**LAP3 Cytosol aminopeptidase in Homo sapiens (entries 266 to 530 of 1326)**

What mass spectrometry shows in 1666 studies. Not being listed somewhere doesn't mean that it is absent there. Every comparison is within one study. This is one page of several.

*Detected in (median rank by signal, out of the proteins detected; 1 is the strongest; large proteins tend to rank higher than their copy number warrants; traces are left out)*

astrocytes (Homo sapiens with Human immunodeficiency virus 1 with Severe acute respiratory syndrome coronavirus 2) | #460 of 5600 (1 study)
DLD-1 cells | #380 of 3800 (9 studies, middle half 320 to 480)
adipocytes | #370 of 3700 (2 studies, 200 to 550)
cultured adipocytes | #480 of 6000 (1 study)
pancreatic ductal adenocarcinoma cells | #230 of 1400 (1 study)
IGROV1 cells | #440 of 5200 (1 study)
iPSC-derived neural cells | #560 of 8300 (1 study)
mobilized peripheral blood CD34+ cells | #560 of 8300 (1 study)
HepaRG cells | #290 of 2200 (3 studies, 260 to 480)
RH36 cells | #400 of 4300 (1 study)
pancreatic cancer cells | #490 of 6300 (3 studies, 480 to 540)
NCI-H292 cells | #280 of 2000 (1 study)
visceral adipose tissue | #300 of 2300 (3 studies, 220 to 400)
HFFF-TERT fibroblasts (Homo sapiens with Human betaherpesvirus 5) | #520 of 7000 (2 studies, 400 to 640)
urothelial tumor cells | #380 of 3700 (1 study)
liver microtissues | #230 of 1300 (1 study)
SiHa cells (Homo sapiens with Human papillomavirus type 16) | #390 of 3900 (1 study)
iPSC-derived myoblasts | #480 of 5700 (1 study)
alveoli | #240 of 1400 (1 study)
MDA-MB-415 cells | #400 of 4000 (1 study)
RKO cells | #460 of 5200 (9 studies, middle half 320 to 470)
PSN1 cells | #600 of 8900 (1 study)
HEK293T cells (Homo sapiens with Severe acute respiratory syndrome coronavirus 2) | #460 of 5200 (1 study)
CHME3 cells | #390 of 3800 (1 study)
tonsil | #380 of 3600 (2 studies, 260 to 500)
cultured breast cell line | #530 of 6900 (1 study)
Hs 578T cells | #480 of 5600 (2 studies, 370 to 590)
UT-7 cells | #490 of 5900 (1 study)
epithelium overlying fibroblastic foci | #320 of 2500 (1 study)
pancreatic neuroendocrine neoplasm | #540 of 7000 (1 study)
prefrontal cortex | #460 of 5100 (2 studies, 260 to 660)
terminal ileum | #250 of 1500 (1 study)
OVCAR-3 cells | #550 of 7300 (3 studies, 490 to 940)
prostate cancer organoids | #540 of 7100 (1 study)
colon submucosa/wall | #350 of 3000 (1 study)
vertebra bone marrow | #480 of 5400 (1 study)
U937 cells | #470 of 5400 (6 studies, 170 to 640)
HFFF-TERT fibroblasts | #540 of 6900 (2 studies, 490 to 580)
high-grade glioma | #380 of 3500 (2 studies, 160 to 600)
LM2 cells | #560 of 7400 (1 study)
synovial fibroblasts | #300 of 2200 (3 studies, 210 to 1300)
MD55A3 cells | #570 of 7700 (1 study)
TT cells | #590 of 8100 (1 study)
MDA-MB-468 cells | #490 of 5600 (5 studies, 300 to 930)
DAOY cells | #500 of 5900 (2 studies, 400 to 610)
OV81.2 cells | #560 of 7200 (1 study)
skin organoid epidermis | #550 of 7100 (1 study)
dermal lymphatic endothelial cells | #450 of 4600 (1 study)
proximal colon | #260 of 1600 (1 study)
BT12 cells | #320 of 2400 (1 study)
bone marrow mesenchymal stem cells | #420 of 4000 (3 studies, 360 to 520)
meningioma | #260 of 1600 (2 studies, 260 to 270)
SIG-M5 cells | #500 of 5800 (1 study)
NCH82 cells | #340 of 2600 (1 study)
intestinal epithelial cell monolayers | #490 of 5500 (1 study)
intervertebral disc (Homo sapiens with Mycobacterium tuberculosis) | #250 of 1400 (1 study)
LNCaP AI cells | #550 of 6700 (1 study)
peripheral blood mononuclear cells | #510 of 5900 (5 studies, 170 to 680)
MDA-MB-436 cells | #270 of 1600 (1 study)
LS174T cells | #460 of 4700 (2 studies, 270 to 650)
AML blasts | #510 of 5800 (2 studies, 410 to 600)
myospheres | #330 of 2500 (1 study)
mesenchymal stem cells | #460 of 4800 (4 studies, 250 to 1400)
OCI-AML2 cells | #490 of 5200 (2 studies)
K562 cells | #520 of 5900 (23 studies, middle half 470 to 720)
olfactory neuroepithelial cells | #360 of 2900 (1 study)
infrarenal aorta | #330 of 2300 (1 study)
prostate tumor orthograft (Homo sapiens with Mus musculus) | #370 of 3000 (1 study)
WM-266-4 cells | #340 of 2500 (1 study)
induced regulatory T cells | #400 of 3500 (1 study)
HEL92.1.7 cells | #520 of 5800 (1 study)
lung | #380 of 3100 (11 studies, middle half 210 to 460)
glioblastoma stem cells | #370 of 2900 (2 studies, 260 to 480)
HPNE cells | #480 of 4900 (1 study)
frontal cortex | #400 of 3500 (6 studies, 310 to 1500)
ML-2 cells | #520 of 5800 (1 study)
iPSC-derived astrocytes (Homo sapiens with JC polyomavirus) | #600 of 7600 (1 study)
293T cells | #500 of 5400 (2 studies, 430 to 580)
CD8+ CAR-T cells | #550 of 6400 (1 study)
breast | #330 of 2300 (6 studies, 250 to 560)
blood outgrowth endothelial cells | #630 of 8300 (1 study)
hepatocyte spheroids | #390 of 3200 (3 studies, 300 to 500)
medulloblastoma tumor | #630 of 8300 (1 study)
DKFZ-BT40 cells | #520 of 5600 (1 study)
gastric tumor tissue | #270 of 1500 (1 study)
MCF7 cells | #460 of 4200 (36 studies, middle half 360 to 720)
DU145 cells | #550 of 6200 (2 studies, 420 to 680)
KM12C cells | #580 of 6800 (1 study)
liver endothelial cells | #650 of 8400 (1 study)
MDA-MB-231 cells | #460 of 4100 (40 studies, middle half 370 to 590)
endothelial cells | #370 of 2700 (2 studies, 270 to 460)
BJ-5ta cells | #570 of 6400 (1 study)
T-ALL cells | #490 of 4800 (2 studies, 460 to 520)
HFFF-TERT fibroblasts (Homo sapiens with Vaccinia virus) | #590 of 6900 (2 studies, 560 to 630)
colon | #470 of 4300 (9 studies, middle half 380 to 610)
HUVEC | #550 of 6000 (7 studies, 280 to 1100)
liver perfusate | #93 of 170 (1 study)
hTERT-BJ-5ta fibroblasts | #340 of 2300 (1 study)
ECRF24 cells | #410 of 3300 (1 study)
skin fibroblasts | #460 of 4100 (9 studies, middle half 420 to 650)
OPM-2 cells | #650 of 8100 (1 study)
MOLM-13 cells | #500 of 4800 (4 studies, 400 to 990)
C3A cells | #420 of 3400 (1 study)
Expi293F cells | #420 of 3400 (1 study)
valve interstitial cells | #630 of 7600 (1 study)
CA1 region of hippocampus | #530 of 5300 (1 study)
gastric cancer cell lines | #630 of 7500 (1 study)
skull bone marrow | #480 of 4300 (1 study)
nasal secretions | #270 of 1400 (1 study)
small airway | #370 of 2600 (1 study)
giant cell tumor of bone cells | #610 of 7000 (1 study)
peripheral blood leukocytes | #470 of 4100 (1 study)
OCI-AML3 cells | #480 of 4300 (3 studies, 180 to 490)
sonicate fluid | #320 of 1900 (2 studies, 310 to 320)
SW48 cells | #430 of 3400 (1 study)
MNT-1 cells | #560 of 5800 (2 studies, 320 to 810)
brown adipocytes | #410 of 3100 (1 study)
HPB-ALL cells | #420 of 3200 (1 study)
SEM cells | #670 of 8100 (1 study)
Jurkat cells | #560 of 5600 (19 studies, middle half 480 to 660)
luminal progenitor cells | #570 of 5800 (1 study)
T24 cells | #500 of 4400 (4 studies, 180 to 1100)
iris | #400 of 2800 (1 study)
OECM-1 cells | #620 of 6700 (1 study)
RT-112 cells | #380 of 2600 (2 studies, 330 to 430)
CD4+CCR6+ T cells | #530 of 5000 (1 study)
Panc-1 cells | #570 of 5600 (8 studies, middle half 540 to 640)
olfactory bulb | #420 of 3000 (2 studies, 260 to 580)
Calu-3 cells (Homo sapiens with Severe acute respiratory syndrome coronavirus 2) | #650 of 7400 (4 studies, 320 to 930)
A549-hACE2 cells (Homo sapiens with Severe acute respiratory syndrome coronavirus 2) | #620 of 6700 (1 study)
peripheral blood AML blasts | #570 of 5500 (1 study)
ascending colon | #360 of 2300 (1 study)
kidney endothelial cells | #700 of 8500 (1 study)
BT-549 cells | #590 of 5900 (4 studies, 150 to 620)
A549-hACE2 cells | #630 of 6700 (1 study)
LUHMES cells | #530 of 4700 (2 studies, 350 to 700)
ALL-SIL cells | #440 of 3300 (1 study)
placental villi | #440 of 3200 (1 study)
placenta | #310 of 1600 (3 studies, 250 to 550)
meibomian gland carcinoma cells | #470 of 3800 (1 study)
U251 cells | #570 of 5400 (3 studies, 450 to 680)
left atrial appendage | #360 of 2200 (1 study)
NIH:OVCAR-3 cells | #550 of 4900 (1 study)
diffuse intrinsic pontine glioma cells | #400 of 2600 (1 study)
transplanted colon organoids | #540 of 4700 (1 study)
HCT116 cells | #570 of 5300 (33 studies, middle half 430 to 710)
imBMEP-A cells | #460 of 3500 (1 study)
dermal microvascular endothelial cells | #640 of 6700 (2 studies, 300 to 980)
HUVEC-CS cells | #600 of 5900 (1 study)
BT-474 cells | #600 of 5800 (4 studies, 270 to 910)
HCC827 cells | #530 of 4500 (2 studies, 260 to 800)
placental villi (Homo sapiens with Zika virus) | #450 of 3200 (1 study)
1BR3-hTERT cells | #680 of 7400 (1 study)
embryoid bodies | #670 of 7200 (1 study)
HPAF-II cells | #410 of 2700 (3 studies, 350 to 1100)
exocrine pancreas parenchyma | #390 of 2500 (1 study)
brain | #540 of 4700 (5 studies, 180 to 930)
Huh7 cells (Homo sapiens with Zika virus) | #340 of 1800 (1 study)
dentate gyrus | #560 of 4900 (1 study)
enteroids | #640 of 6300 (1 study)
sweat | #240 of 920 (2 studies, 240 to 250)
RS4;11 cells | #610 of 5800 (1 study)
rectal cancer | #510 of 4000 (1 study)
LM3 cells | #580 of 5300 (1 study)
motor cortex | #450 of 3000 (1 study)
pancreatic stroma | #360 of 2000 (1 study)
stem cell-derived islets | #560 of 4700 (1 study)
cardiac fibroblasts | #460 of 3200 (2 studies, 420 to 510)
D283 Med cells | #800 of 9600 (1 study)
left ventricle | #580 of 5000 (5 studies, 300 to 920)
HSMM-C3 cells | #530 of 4100 (1 study)
CaOV3 cells | #580 of 5000 (1 study)
iPSC-derived cardiac cells | #680 of 6800 (1 study)
astrocytes | #520 of 4000 (3 studies, 480 to 570)
N/TERT keratinocytes | #570 of 4700 (1 study)
ReN-derived astrocytes | #400 of 2300 (1 study)
lung endothelial cells | #760 of 8500 (1 study)
H1688 cells | #390 of 2200 (1 study)
skin | #410 of 2400 (14 studies, middle half 300 to 520)
bone marrow mesenchymal stromal cells | #580 of 4800 (2 studies, 460 to 700)
brain endothelial cells | #770 of 8500 (1 study)
fibroblasts (Homo sapiens with Murine respirovirus) | #710 of 7300 (1 study)
SK-N-BE(2) cells (Homo sapiens with Human alphaherpesvirus 3) | #620 of 5600 (1 study)
hCMEC/D3 cells | #620 of 5500 (2 studies, 310 to 930)
reticulocytes | #290 of 1200 (1 study)
lung alveoli | #350 of 1700 (1 study)
exocrine pancreas | #640 of 5800 (2 studies, 350 to 930)
KG-1 cells | #660 of 6000 (1 study)
thoracic aorta | #700 of 6800 (1 study)
liver sinusoidal endothelial cells | #700 of 6800 (1 study)
bone marrow | #530 of 3800 (2 studies, 420 to 630)
OE19 cells | #480 of 3200 (1 study)
Ishikawa cells | #620 of 5400 (2 studies, 430 to 810)
HCC1937 cells | #540 of 4100 (1 study)
colorectal adenoma | #610 of 5200 (2 studies, 500 to 730)
platelets | #470 of 3100 (7 studies, 300 to 740)
iPSC-derived neuronal cells | #740 of 7600 (1 study)
iPSC-derived astrocytes | #700 of 6800 (4 studies, 200 to 2100)
Hs 766T cells | #420 of 2400 (2 studies, 330 to 500)
mature scar | #320 of 1400 (1 study)
triple-negative breast cancer cells | #410 of 2300 (1 study)
Calu-3 cells | #740 of 7400 (2 studies, 570 to 900)
carotid artery | #300 of 1300 (2 studies, 230 to 380)
HLE-B3 cells | #580 of 4600 (1 study)
bone marrow leukemic blasts | #400 of 2200 (1 study)
blood platelets | #440 of 2600 (4 studies, 260 to 600)
LGG275 astrocytoma cells | #620 of 5300 (1 study)
sural nerve | #260 of 920 (1 study)
seminal plasma | #240 of 780 (1 study)
MUTZ-3 cells | #560 of 4200 (1 study)
SUM159PT cells | #650 of 5600 (6 studies, 380 to 1000)
umbilical vein endothelial cells | #560 of 4100 (6 studies, 280 to 660)
HEK293 Flp-In cells | #800 of 8400 (1 study)
MIA PaCa-2 cells | #620 of 5100 (13 studies, middle half 520 to 790)
786-O cells | #350 of 1600 (3 studies, 59 to 440)
SK-N-SH cells (Homo sapiens with Japanese encephalitis virus) | #490 of 3200 (1 study)
SW480 cells | #700 of 6500 (9 studies, middle half 520 to 1000)
pancreatic islets | #600 of 4700 (3 studies, 500 to 890)
A549 cells (Homo sapiens with Influenza A virus) | #740 of 7100 (4 studies, 460 to 1100)
Huh7 cells (Homo sapiens with Poliovirus) | #370 of 1800 (1 study)
KGN cells | #560 of 4100 (3 studies, 240 to 610)
HEK293T cells | #600 of 4700 (50 studies, middle half 390 to 780)
DKFZ-BT66 cells | #670 of 5700 (1 study)
Huh7 cells (Homo sapiens with Dengue virus) | #380 of 1800 (1 study)
meninges | #460 of 2800 (2 studies, 340 to 590)
chronic lymphocytic leukemia cells | #550 of 3800 (3 studies, 510 to 780)
gut microbiome (microbial community with Homo sapiens) | #250 of 790 (1 study)
LN-229 cells | #470 of 2900 (1 study)
cardiac microtissue | #510 of 3300 (1 study)
white matter | #450 of 2600 (5 studies, 260 to 590)
CD4+ T cells | #640 of 5200 (4 studies, 500 to 1200)
dermal fibroblasts | #650 of 5300 (10 studies, middle half 590 to 670)
dorsolateral prefrontal cortex | #470 of 2800 (1 study)
B-ALL cells | #380 of 1800 (1 study)
LP-1 cells | #810 of 8100 (1 study)
OMM2.3 cells | #510 of 3300 (1 study)
epidermis of skin equivalent | #540 of 3700 (1 study)
OVSAHO cells | #630 of 5000 (1 study)
HPDE cells | #450 of 2500 (1 study)
3D bone model | #520 of 3300 (1 study)
SK-N-BE(2) cells | #730 of 6600 (2 studies, 600 to 860)
SK-MEL-28 cells | #750 of 7000 (2 studies, 400 to 1100)
SNU-387 cells | #720 of 6300 (2 studies, 560 to 880)
differentiated neurons | #510 of 3200 (1 study)
NT2 cells | #710 of 6100 (2 studies, 630 to 780)
HMC3 cells | #810 of 8100 (2 studies, 730 to 900)
A549 cells (Homo sapiens with Influenza B virus) | #660 of 5300 (1 study)
A549 cells | #720 of 6200 (31 studies, middle half 490 to 1000)
KARPAS-45 cells | #530 of 3400 (1 study)
SK-N-SH cells (Homo sapiens with West Nile virus) | #520 of 3200 (1 study)
iPSC-derived cardiomyocytes | #620 of 4600 (8 studies, middle half 530 to 850)
substantia nigra | #520 of 3200 (4 studies, 200 to 740)
cholangiocytes | #790 of 7500 (1 study)
urothelial cells | #800 of 7500 (1 study)
hepatocyte-like cells | #530 of 3300 (1 study)
T cells | #560 of 3700 (7 studies, 230 to 970)
CCRF-CEM cells | #560 of 3600 (1 study)
trophectoderm stem cells | #510 of 3000 (1 study)
hepatic progenitor cells | #540 of 3400 (1 study)
cerebral organoids | #690 of 5400 (9 studies, middle half 420 to 800)
HFFF2 cells | #770 of 6700 (1 study)
SKOV3-IP1 cells | #750 of 6300 (1 study)
SW620 cells | #670 of 5000 (6 studies, 280 to 1300)
skeletal muscle myotubes | #550 of 3400 (2 studies, 500 to 600)
H9 embryonic stem cells | #640 of 4600 (1 study)